Title: ZNF2 – Zinc finger protein 2, Homo sapiens

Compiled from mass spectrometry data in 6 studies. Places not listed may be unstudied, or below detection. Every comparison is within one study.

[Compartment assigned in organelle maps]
- nucleus: NCI-H1975 cells

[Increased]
- LPS (24 h) vs untreated, in differentiated polarized monolayers of human ARPE-19 cells: 1.3-fold (n=3)

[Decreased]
- 2% DMSO vs N2B27 medium without DMSO, in human naive pluripotent stem cells differentiated in 2D culture toward trophectoderm: 1.8-fold

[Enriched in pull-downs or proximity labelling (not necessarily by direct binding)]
- FLAG-SCRIB pull-down vs control pull-down, in anti-FLAG pull-downs from human HEK293T cells: quantified only in SCRIB bait (n=9)

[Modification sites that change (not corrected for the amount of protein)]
- S119 phosphorylation (Q9BSG1): 30 min anti-IgM stimulation vs unstimulated, both with DMSO solvent, in human BL-2 Burkitt lymphoma cells: 1.7-fold lower (n=2)
- S119 phosphorylation (Q9BSG1): tamoxifen-resistant (TAMR) vs parental, both serum-starved and unstimulated, in human MCF7 breast cancer cells: 6.8-fold lower (n=3)
- S140 phosphorylation (Q9BSG1): 30 min anti-IgM stimulation vs unstimulated, both with DMSO solvent, in human BL-2 Burkitt lymphoma cells: 1.7-fold lower (n=2)